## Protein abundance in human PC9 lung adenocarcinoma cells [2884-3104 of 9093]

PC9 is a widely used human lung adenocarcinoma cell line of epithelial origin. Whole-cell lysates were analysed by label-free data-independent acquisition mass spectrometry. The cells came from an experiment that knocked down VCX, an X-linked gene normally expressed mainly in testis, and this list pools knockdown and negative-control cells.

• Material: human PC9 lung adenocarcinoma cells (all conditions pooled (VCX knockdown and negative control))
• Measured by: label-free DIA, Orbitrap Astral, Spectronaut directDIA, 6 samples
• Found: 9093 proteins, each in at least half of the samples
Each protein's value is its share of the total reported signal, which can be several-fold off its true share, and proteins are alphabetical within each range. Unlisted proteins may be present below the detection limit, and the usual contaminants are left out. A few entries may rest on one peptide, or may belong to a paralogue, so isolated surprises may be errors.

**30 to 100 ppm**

| gene or accession | description |
| --- | --- |
| 10047116 | uncharacterized protein C20orf24 isoform a |
| 103471995 | serum response factor-binding protein 1 |
| 103471999 | serine/threonine-protein kinase 3 isoform 1 |
| 106879206 | bifunctional lysine-specific demethylase and histidyl-hydroxylase NO66 |
| 112421122 | dnaJ homolog subfamily C member 13 |
| 115511049 | guanine nucleotide-binding protein subunit alpha-11 |
| 115527097 | serine/threonine-protein kinase MRCK beta |
| 115647957 | torsin-3A precursor |
| 116008442 | zinc finger CCCH domain-containing protein 13 |
| 116063554 | putative deoxyribose-phosphate aldolase |
| 116812586 | condensin-2 complex subunit G2 |
| 117190342 | lysine-specific demethylase PHF2 |
| 117553627 | N-acetylserotonin O-methyltransferase-like protein isoform 1 |
| 119943104 | CREB-binding protein isoform a |
| 124028529 | symplekin |
| 124256489 | crooked neck-like protein 1 |
| 13123772 | CCR4-NOT transcription complex subunit 10 isoform 1 |
| 13375695 | probable cysteine--tRNA ligase, mitochondrial |
| 13376717 | optic atrophy 3 protein isoform b |
| 134152721 | transmembrane protein 214 isoform 1 |
| 13569840 | O-acetyl-ADP-ribose deacetylase MACROD1 |
| 13699824 | kinesin-like protein KIF11 |
| 13899289 | RNMT-activating mini protein |
| 14028877 | 28S ribosomal protein S25, mitochondrial |
| 14150147 | protein syndesmos isoform 1 |
| 14150155 | vacuolar protein-sorting-associated protein 25 |
| 145275185 | UPF0160 protein MYG1, mitochondrial precursor |
| 148612853 | ATP-binding cassette sub-family F member 3 |
| 148664244 | cytoskeleton-associated protein 2 isoform 1 |
| 149999380 | inverted formin-2 isoform 1 |
| 150417989 | cyclin-K |
| 15150811 | 28S ribosomal protein S36, mitochondrial |
| 154091032 | ankyrin repeat domain-containing protein 22 |
| 156627581 | tetratricopeptide repeat protein 4 |
| 157412280 | set1/Ash2 histone methyltransferase complex subunit ASH2 isoform a |
| 157739864 | ubiquitin conjugation factor E4 B isoform 1 |
| 160707950 | methyl-CpG-binding protein 2 isoform 2 |
| 163644283 | proteasome activator complex subunit 4 |
| 167857786 | alpha-1,3-mannosyl-glycoprotein 2-beta-N-acetylglucosaminyltransferase |
| 16950597 | 28S ribosomal protein S33, mitochondrial |
| 17921985 | cytochrome c oxidase assembly protein COX15 homolog isoform 1 |
| 18105007 | CAD protein |
| 18105063 | vacuolar protein sorting-associated protein 45 |
| 18201880 | ovarian cancer-associated gene 2 protein |
| 18426973 | dr1-associated corepressor |
| 18543329 | 26S proteasome non-ATPase regulatory subunit 9 isoform 1 |
| 188528675 | slit homolog 1 protein precursor |
| 189491763 | cytochrome P450 1B1 |
| 194018443 | BTB/POZ domain-containing protein KCTD15 isoform 2 |
| 194018553 | Na(+)/H(+) exchange regulatory cofactor NHE-RF2 isoform a |
| 194097489 | ran-binding protein 3 isoform RANBP3-b |
| 19923475 | tRNA (adenine(58)-N(1))-methyltransferase non-catalytic subunit TRM6 |
| 19923665 | BRI3-binding protein precursor |
| 20070280 | transcription initiation factor TFIID subunit 9B |
| 20070344 | threonine--tRNA ligase, mitochondrial isoform a |
| 20149695 | receptor expression-enhancing protein 4 precursor |
| 205277386 | glutamine--fructose-6-phosphate aminotransferase [isomerizing] 1 isoform 2 |
| 20631958 | apoptosis regulator BAX isoform alpha |
| 208610002 | atlastin-2 isoform 2 |
| 209693439 | gamma-synuclein |
| 209969700 | coiled-coil domain-containing protein 124 |
| 21071006 | protein TSSC4 |
| 21314739 | mitochondrial folate transporter/carrier |
| 21361661 | COMM domain-containing protein 4 |
| 21389391 | lisH domain-containing protein FOPNL |
| 21464119 | methyl-CpG-binding domain protein 1 isoform 5 |
| 214830187 | spartin |
| 215598561 | enhancer of mRNA-decapping protein 3 |
| 21687127 | coiled-coil domain-containing protein 127 |
| 219689110 | plasminogen activator inhibitor 2 |
| 222144309 | prenylated Rab acceptor protein 1 |
| 222831595 | probable ATP-dependent RNA helicase DDX60 |
| 223468595 | integrin alpha-V isoform 2 precursor |
| 224282119 | SURP and G-patch domain-containing protein 2 |
| 226491502 | probable asparagine--tRNA ligase, mitochondrial isoform 1 precursor |
| 226509740 | splicing factor, arginine/serine-rich 19 |
| 226874831 | guanylate kinase isoform a |
| 228008293 | heterogeneous nuclear ribonucleoprotein Q isoform 5 |
| 22907039 | DNA dC-_dU-editing enzyme APOBEC-3C |
| 229577444 | soluble calcium-activated nucleotidase 1 |
| 23110962 | cathepsin S isoform 1 preproprotein |
| 23397653 | GPI transamidase component PIG-T isoform 1 precursor |
| 23397702 | copine-1 isoform a |
| 239787838 | testis-expressed sequence 10 protein isoform 1 |
| 24233517 | inhibitor of nuclear factor kappa-B kinase-interacting protein isoform 1 |
| 24308049 | peptidylprolyl isomerase domain and WD repeat-containing protein 1 |
| 24308456 | ELMO domain-containing protein 2 |
| 24797097 | pyrroline-5-carboxylate reductase 1, mitochondrial isoform 1 |
| 25121972 | copine-8 |
| 255652953 | zinc finger CCCH domain-containing protein 18 |
| 256418995 | double-stranded RNA-binding protein Staufen homolog 2 isoform a |
| 25777671 | serine/threonine-protein phosphatase 1 regulatory subunit 10 |
| 26051240 | tumor necrosis factor alpha-induced protein 2 |
| 262399371 | transmembrane protein 201 isoform 1 |
| 264681556 | WD repeat-containing protein 26 isoform b |
| 271398350 | nucleoporin NDC1 isoform 1 |
| 28178825 | isocitrate dehydrogenase |
| 28373117 | contactin-1 isoform 1 precursor |
| 28872796 | CCAAT/enhancer-binding protein beta |
| 29029601 | probable ATP-dependent RNA helicase DHX37 |
| 290542345 | YTH domain family protein 2 isoform 1 |
| 29171734 | protein argonaute-2 isoform 1 |
| 29294647 | protein argonaute-3 isoform a |
| 29540539 | sulfotransferase 1A1 isoform a |
| 296939600 | serine/threonine-protein kinase WNK1 isoform 4 |
| 30061489 | band 4.1-like protein 1 isoform a |
| 30089972 | peroxisomal acyl-coenzyme A oxidase 1 isoform a |
| 30795227 | D-tyrosyl-tRNA(Tyr) deacylase 1 |
| 311771714 | eukaryotic translation initiation factor 4 gamma 3 isoform 1 |
| 313482820 | CCR4-NOT transcription complex subunit 2 |
| 31542656 | probable ATP-dependent RNA helicase DDX49 |
| 31563338 | forkhead box protein K2 |
| 32189371 | transmembrane protein 165 precursor |
| 32967603 | bromodomain adjacent to zinc finger domain protein 1A isoform a |
| 332634984 | DNA-directed RNA polymerase II subunit RPB11-b2 |
| 332635095 | plasminogen receptor (KT) |
| 33300633 | integrator complex subunit 11 isoform 2 |
| 33354279 | uncharacterized protein KIAA1704 |
| 33356177 | tyrosine-protein phosphatase non-receptor type 11 isoform 1 |
| 33620769 | E3 ubiquitin-protein ligase RBBP6 isoform 1 |
| 339275976 | A-kinase anchor protein 1, mitochondrial precursor |
| 339276039 | serine/threonine-protein phosphatase 6 regulatory subunit 2 isoform 1 |
| 347360922 | transformation/transcription domain-associated protein isoform 1 |
| 357933602 | zinc finger protein 638 isoform 1 |
| 359465572 | biliverdin reductase A precursor |
| 371122599 | ceramide synthase 6 isoform 1 |
| 375298717 | gamma-tubulin complex component 2 isoform 1 |
| 37595528 | polyhomeotic-like protein 2 isoform a |
| 38570054 | LYR motif-containing protein 4 isoform 1 |
| 38679960 | acetyl-CoA carboxylase 1 isoform 1 |
| 392996931 | leucine-rich repeat-containing protein 8E isoform 1 |
| 392996949 | UV excision repair protein RAD23 homolog A isoform 2 |
| 40288288 | histone-arginine methyltransferase CARM1 |
| 403310653 | ras-related protein Rap-2c isoform 1 precursor |
| 40789233 | ubiquinone biosynthesis protein COQ9, mitochondrial precursor |
| 41352697 | centromere protein I |
| 41393554 | putative RNA-binding protein Luc7-like 1 isoform b |
| 41872389 | FAD synthase isoform 1 |
| 42516576 | glutaredoxin-related protein 5, mitochondrial precursor |
| 42789380 | selenoprotein T precursor |
| 431822377 | dedicator of cytokinesis protein 7 isoform 3 |
| 444909146 | ESF1 homolog |
| 4502743 | cyclin-dependent kinase 7 |
| 4503899 | N-acetylgalactosamine-6-sulfatase precursor |
| 4504067 | aspartate aminotransferase, cytoplasmic |
| 4504111 | growth factor receptor-bound protein 2 isoform 1 |
| 4504619 | insulin-like growth factor-binding protein 7 isoform 1 precursor |
| 4505117 | methyl-CpG-binding domain protein 2 isoform 1 |
| 4505119 | methyl-CpG-binding domain protein 3 |
| 4505163 | alpha-1,6-mannosyl-glycoprotein 2-beta-N-acetylglucosaminyltransferase |
| 4505983 | liprin-alpha-1 isoform b |
| 4506641 | 60S ribosomal protein L37 |
| 4506755 | retinoic acid receptor RXR-alpha |
| 4507347 | transcription initiation factor TFIID subunit 2 |
| 46409324 | SPRY domain-containing protein 4 |
| 47106067 | protein TMED8 |
| 47174864 | exosome complex component RRP46 |
| 4758044 | cytochrome c oxidase subunit 8A, mitochondrial |
| 4759048 | 39S ribosomal protein L33, mitochondrial isoform a |
| 4759068 | protein SCO1 homolog, mitochondrial |
| 4759188 | syntaxin-8 |
| 47717100 | V-type proton ATPase subunit H isoform 2 |
| 48527952 | ADP-ribosylation factor-binding protein GGA1 isoform 2 |
| 4885371 | histone H1.0 |
| 49169841 | UPF0598 protein C8orf82 |
| 49619228 | transcription factor MafG |
| 508083057 | sodium-coupled neutral amino acid transporter 1 isoform 1 |
| 51477700 | mediator of RNA polymerase II transcription subunit 15 isoform a |
| 51702222 | protein SPT2 homolog |
| 5453830 | origin recognition complex subunit 2 |
| 5454122 | mitochondrial import inner membrane translocase subunit Tim23 |
| 54873613 | agrin precursor |
| 55741641 | kinase D-interacting substrate of 220 kDa |
| 55769587 | nucleolar protein 14 |
| 56847620 | transcription factor BTF3 homolog 4 isoform 1 |
| 5729770 | tripeptidyl-peptidase 1 preproprotein |
| 5729812 | RNA polymerase II elongation factor ELL |
| 57634536 | la-related protein 4B |
| 5901892 | WD repeat and HMG-box DNA-binding protein 1 isoform 1 |
| 5901948 | FAS-associated factor 1 |
| 6005719 | probable ergosterol biosynthetic protein 28 |
| 61742814 | coiled-coil and C2 domain-containing protein 1B |
| 62460637 | importin-4 |
| 62632765 | DNA-3-methyladenine glycosylase isoform b |
| 6453818 | kinesin-like protein KIF22 isoform 1 |
| 66346693 | protocadherin Fat 1 precursor |
| 66346721 | phosphoenolpyruvate carboxykinase |
| 66348165 | transmembrane protein 209 |
| 67089147 | squalene synthase |
| 6715600 | Golgin subfamily A member 4 isoform 2 |
| 68299795 | chromodomain-helicase-DNA-binding protein 1 |
| 6912450 | translocating chain-associated membrane protein 2 |
| 6912530 | tetraspanin-15 |
| 7019319 | activator of basal transcription 1 |
| 71040094 | arfaptin-1 isoform 1 |
| 74048434 | leucine carboxyl methyltransferase 1 isoform a |
| 75677335 | digestive organ expansion factor homolog |
| 7656879 | AF4/FMR2 family member 4 |
| 7657058 | translation initiation factor eIF-2B subunit beta |
| 7657138 | Golgi integral membrane protein 4 |
| 7657269 | sister chromatid cohesion protein PDS5 homolog B |
| 7705730 | rRNA-processing protein FCF1 homolog |
| 7706333 | 39S ribosomal protein L48, mitochondrial |
| 7706657 | pre-mRNA-processing factor 17 |
| 82880658 | heat shock 70 kDa protein 14 isoform 1 |
| 83267861 | thymocyte nuclear protein 1 isoform 1 |
| 83267879 | translation initiation factor eIF-2B subunit epsilon |
| 84000432 | protein FAM91A1 |
| 8922301 | WD repeat-containing protein 70 |
| 8922633 | high mobility group protein 20A |
| 8923417 | poly(ADP-ribose) glycohydrolase ARH3 |
| 91208423 | thyroid receptor-interacting protein 6 |
| 91718899 | mitogen-activated protein kinase 3 isoform 1 |
| 93277076 | threonylcarbamoyladenosine tRNA methylthiotransferase |
| 93588620 | claudin domain-containing protein 1 isoform b |
| 94536803 | anoctamin-10 isoform 1 |
| 94538370 | dnaJ homolog subfamily C member 2 isoform 1 |
| 9558751 | ADP-ribosylation factor-binding protein GGA2 |
| 9910352 | endophilin-B2 |
| 9966764 | acyl-protein thioesterase 2 |
| 9966827 | PEST proteolytic signal-containing nuclear protein |